# SM 18:1;O2/26:1

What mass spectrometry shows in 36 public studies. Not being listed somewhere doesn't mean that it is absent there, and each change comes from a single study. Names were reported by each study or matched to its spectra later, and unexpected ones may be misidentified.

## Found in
blood plasma (Homo sapiens) — 7 studies
liver (Mus musculus) — 7 studies
blood serum (Homo sapiens) — 2 studies
dried blood spots (Homo sapiens) — 1 study
liver (Homo sapiens) — 1 study
urine (Homo sapiens) — 1 study
dermal fibroblasts (Homo sapiens) — 1 study
melanoma xenograft tumor (Homo sapiens with Mus musculus) — 1 study
esophagus (Homo sapiens) — 1 study
MCF-7 cells (Homo sapiens) — 1 study
T-47D cells (Homo sapiens) — 1 study
A549 cells (Homo sapiens) — 1 study
T3M4 cells (Homo sapiens) — 1 study
temporal cortex (Brodmann area 38) (Homo sapiens) — 1 study
brain (Mus musculus) — 1 study
epididymal adipose tissue (Mus musculus) — 1 study
cerebral cortex (Mus musculus) — 1 study
skeletal muscle (Mus musculus) — 1 study
RAW264.7 cells (Mus musculus) — 1 study
blood serum (Mus musculus) — 1 study
bone marrow-derived macrophages (Mus musculus) — 1 study
liver tumor (Mus musculus) — 1 study
cortical neurons (Mus musculus) — 1 study
blood plasma (Mus musculus) — 1 study
lung (Mus musculus) — 1 study
lung (Mus musculus with Mycobacterium tuberculosis) — 1 study
spleen (Myotis lucifugus) — 1 study
spleen (Myotis lucifugus with Pseudogymnoascus destructans) — 1 study
cultured cells (Trypanosoma brucei brucei) — 1 study

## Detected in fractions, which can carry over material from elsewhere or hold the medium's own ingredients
SH-SY5Y cells, endolysosomes (Homo sapiens) — 1 study
U2OS cells, mitochondria (Homo sapiens) — 1 study
U2OS cells, SMA-solubilized mitochondrial membranes (Homo sapiens) — 1 study
frontal cortex, extracellular vesicles (Homo sapiens) — 1 study
RAW264.7 cells, dense microsomes (Mus musculus) — 1 study
RAW264.7 cells, mitochondria (Mus musculus) — 1 study
RAW264.7 cells, nucleus (Mus musculus) — 1 study
RAW264.7 cells, plasma membrane (Mus musculus) — 1 study

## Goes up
doxycycline vs no doxycycline, luciferase construct [human A549 lung cancer cells with doxycycline-inducible NRF2 shRNA and rescue construct]: 1.6× (n=4)
LCT-MCT ketogenic diet vs control diet [plasma of mice bearing A375 human melanoma xenografts]: 1.7× (n=10)
LCT-MCT ketogenic diet vs control diet [plasma of mice bearing WM3000 human melanoma xenografts]: 1.6× (n=12)
long-chain triglyceride ketogenic diet vs control diet [plasma of mice bearing WM3311 human melanoma xenografts]: 1.9× (n=10)
LCT-MCT ketogenic diet vs control diet [plasma of mice bearing WM3311 human melanoma xenografts]: 1.6× (n=10); this study has 2 more such comparisons
TLR2 ligand (48 h) vs untreated [bone marrow-derived macrophages from male C57BL/6J mice]: 1.9× (n=4)
TLR7 ligand (48 h) vs untreated [bone marrow-derived macrophages from male C57BL/6J mice]: 1.6× (n=4)
TLR9 ligand (48 h) vs untreated [bone marrow-derived macrophages from male C57BL/6J mice]: 2× (n=4)
TLR7 ligand (24 h) vs untreated [bone marrow-derived macrophages differentiated in culture from C57BL/6J mice]: 1.5× (n=4)
TLR9 ligand (24 h) vs untreated [bone marrow-derived macrophages differentiated in culture from C57BL/6J mice]: 1.5× (n=4)
colorectal cancer vs healthy controls [human feces]: 2.8× (n=30)
tumor vs adjacent liver, high fat diet with diethylnitrosamine [hepatocellular carcinoma tumor tissue of adult male C57BL/6N mice vs liver of adult male C57BL/6N mice]: 3× (n=4)

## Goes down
NRF2 Neh4,5 mutant vs luciferase construct, both with doxycycline [human A549 lung cancer cells with doxycycline-inducible NRF2 shRNA and rescue construct]: 1.7× (n=4)
TLR4 ligand (48 h) vs no ligand, both preloaded with acetylated LDL [bone marrow-derived macrophages from male C57BL/6J mice]: 1.5× (n=4)
esophageal adenocarcinoma vs healthy normal esophagus [esophageal biopsy tissue from patients]: 1.8× (n=10)
macrophage Hif1a knockout vs wild type, maternal high-fat diet and control diet for offspring [liver of adult male C57BL/6 mice]: 5.7× (n=5)
giredestrant plus palbociclib (7 days) vs DMSO [human T-47D breast cancer cells]: 1.6× (n=4)